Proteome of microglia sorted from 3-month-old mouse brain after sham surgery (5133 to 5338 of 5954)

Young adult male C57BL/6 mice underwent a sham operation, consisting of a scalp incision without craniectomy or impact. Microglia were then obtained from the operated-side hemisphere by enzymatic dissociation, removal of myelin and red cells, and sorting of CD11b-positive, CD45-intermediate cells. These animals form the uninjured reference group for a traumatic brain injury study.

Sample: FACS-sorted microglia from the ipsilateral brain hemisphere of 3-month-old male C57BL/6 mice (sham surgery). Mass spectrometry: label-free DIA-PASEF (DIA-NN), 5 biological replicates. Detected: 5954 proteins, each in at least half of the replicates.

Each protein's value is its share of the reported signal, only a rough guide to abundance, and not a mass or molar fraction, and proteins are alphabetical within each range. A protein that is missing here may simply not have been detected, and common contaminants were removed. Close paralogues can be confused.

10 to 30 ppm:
- Abcg2 [Q7TMS5]
- Acyp2 [P56375]
- Adnp2 [Q8CHC8]
- Ago2 [Q8CJG0]
- Aldh1a1 [P24549]
- Ankrd49 [Q8VE42]
- Anln [Q8K298]
- Ap4e1 [Q80V94]
- Apoh [Q01339]
- Arfip2 [Q8K221]
- Arhgap31 [A6X8Z5]
- Arhgap39 [P59281]
- Arhgef10l [A2AWP8]
- Arl2bp [Q9D385]
- Atg12 [Q9CQY1]
- Atp2a3 [Q64518]
- Atp2b2 [Q9R0K7]
- B4galt4 [Q9JJ04]
- Bpgm [P15327]
- Cadm2 [Q8BLQ9]
- Casp7 [P97864]
- Ccdc174 [Q3U155]
- Ccdc51 [Q3URS9]
- Cd14 [P10810]
- Cdyl [Q9WTK2]
- Cenpa [O35216]
- Cep20 [Q9CZS3]
- Cep63 [Q3UPP8]
- Cert1 [Q9EQG9]
- Chkb [O55229]
- Ciao2b [Q9D187]
- Clcn7 [O70496]
- Clstn3 [Q99JH7]
- Cmtm6 [Q9CZ69]
- Cnn3 [Q9DAW9]
- Cnst [Q8CBC4]
- COA4 [Q8BT51]
- Cog7 [Q3UM29]
- Cpne5 [Q8JZW4]
- Crym [O54983]
- Csf3r [P40223]
- Ctnnb1 [Q02248]
- Dap3 [Q9ER88]
- Dcaf5 [Q80T85]
- Dcakd [Q8BHC4]
- Dgcr8 [Q9EQM6]
- Dhx16 [G3X8X0]
- Dnase1 [P49183]
- Dnmt3a [O88508]
- Dpysl4 [O35098]
- Dxo [O70348]
- Eif2b1 [Q99LC8]
- Eif2b4 [Q61749]
- Emb [P21995]
- Ercc5 [P35689]
- Ergic2 [Q9CR89]
- Etfrf1 [Q91V16]
- Ezh1 [P70351]
- Fam110a [Q8R184]
- Fbxl15 [Q91W61]
- Fbxo11 [Q7TPD1]
- Fbxo7 [Q3U7U3]
- Fer [P70451]
- Fermt2 [Q8CIB5]
- Fmnl2 [A2APV2]
- Garnl3 [Q3V0G7]
- Hapln1 [Q9QUP5]
- Haus4 [Q8BFT2]
- Heatr5b [Q8C547]
- Hmgxb4 [Q80Y32]
- Homer1 [Q9Z2Y3]
- Hspbap1 [Q8BK58]
- Ice1 [E9Q286]
- Il1a [P01582]
- Inpp4b [Q6P1Y8]
- Ipo13 [Q8K0C1]
- Ipo8 [Q7TMY7]
- Isg20l2 [Q3U1G5]
- Kat5 [Q8CHK4]
- Kat6a [Q8BZ21]
- Kdm1b [Q8CIG3]
- Kdm2b [Q6P1G2]
- Kiaa2013 [Q91X21]
- Kif3a [P28741]
- Kif3b [Q61771]
- Kifap3 [P70188]
- Kpna2 [P52293]
- Kri1 [Q8VDQ9]
- Lage3 [Q9CR70]
- Ldlrap1 [Q8C142]
- Leng1 [Q9DB98]
- Llgl1 [Q80Y17]
- Llph [Q9D945]
- Lpo [Q5SW46]
- Lrsam1 [Q80ZI6]
- LRWD1 [Q8BUI3]
- Luzp1 [Q8R4U7]
- Malsu1 [Q9CWV0]
- Map1b [P14873]
- Map2 [P20357]
- Map3k5 [O35099]
- Map3k7 [Q62073]
- Map6 [Q7TSJ2]
- Meltf [Q9R0R1]
- Mettl16 [Q9CQG2]
- Mgme1 [Q9CXC3]
- Mib1 [Q80SY4]
- Micu1 [Q8VCX5]
- Mpg [Q04841]
- Mrps30 [Q9D0G0]
- Mrps35 [Q8BJZ4]
- Mtm1 [Q9Z2C5]
- Mtx3 [D3YTP3]
- Mvb12b [Q6KAU4]
- Mvd [Q99JF5]
- Mxra7 [Q9CZH7]
- Myo5a [Q99104]
- Naprt [Q8CC86]
- Nbea [Q9EPN1]
- Nckipsd [Q9ESJ4]
- Ndrg1 [Q62433]
- Nell2 [Q61220]
- Ngly1 [Q9JI78]
- Nhsl2 [B1AXH1]
- Nle1 [Q8VEJ4]
- Nol6 [Q8R5K4]
- Nop9 [Q8BMC4]
- Nsmce4a [G3XA30]
- Nt5dc3 [Q3UHB1]
- Nudcd1 [Q6PIP5]
- Nudt4 [Q8R2U6]
- Padi1 [Q9Z185]
- Palmd [Q9JHU2]
- Pcp4 [P63054]
- Pdlim1 [O70400]
- Phf1 [Q9Z1B8]
- Phf11 [A6H5X4]
- Phkb [Q7TSH2]
- Pigg [D3Z3Y1]
- Pikfyve [Q9Z1T6]
- Pitpnm1 [O35954]
- Polr3a [B2RXC6]
- Ppp1r1b [Q60829]
- Psmg4 [P0C7N9]
- Ptpmt1 [Q66GT5]
- Ptpro [E9Q612]
- Pwwp2a [Q69Z61]
- Rapgef6 [A0A5F8MPT3]
- Rbm28 [Q8CGC6]
- Rbm45 [Q8BHN5]
- Rbm47 [Q91WT8]
- Rexo4 [Q6PAQ4]
- Rfx3 [P48381]
- Riok3 [Q9DBU3]
- Rnf13 [O54965]
- Rnf167 [Q91XF4]
- Rnf169 [E9Q7F2]
- Rnf170 [Q8CBG9]
- Rpl22l1 [Q9D7S7]
- Rrp8 [Q9DB85]
- Rtn4ip1 [Q924D0]
- Rufy2 [Q8R4C2]
- Sardh [Q99LB7]
- Sat2 [Q6P8J2]
- Scn2b [Q56A07]
- Scoc [Q78YZ6]
- Sdhaf2 [Q8C6I2]
- Sec24a [Q3U2P1]
- Sharpin [Q91WA6]
- Sike1 [Q9CPR7]
- Skic3 [F8VPK0]
- Slc16a1 [P53986]
- Smcr8 [Q3UMB5]
- Smpd2 [O70572]
- Snx13 [Q6PHS6]
- Spint1 [Q9R097]
- St3gal2 [Q11204]
- Supv3l1 [Q80YD1]
- Surf4 [Q64310]
- Tbc1d8b [A3KGB4]
- Tcf25 [Q8R3L2]
- Tfpt [Q3U1J1]
- Themis2 [Q91YX0]
- Tkfc [Q8VC30]
- Tm9sf1 [Q9DBU0]
- Tmem160 [Q9D938]
- Tmem245 [B1AZA5]
- Tmem260 [Q8BMD6]
- Tnrc18 [Q80WC3]
- Tom1l1 [Q923U0]
- Tom1l2 [Q5SRX1]
- Tsc1 [Q9EP53]
- Ttc9c [Q810A3]
- Tut4 [B2RX14]
- Uhrf2 [Q7TMI3]
- Uros [P51163]
- Wasl [Q91YD9]
- Wdr81 [Q5ND34]
- Zbtb11 [G5E8B9]
- Zfp362 [B1ASA5]
- Zfp825 [A0A1Y7VK00]
- Zhx3 [Q8C0Q2]
- Zmym3 [Q9JLM4]
- Znf143 [O70230]
- Znf800 [Q0VEE6]
- Zw10 [O54692]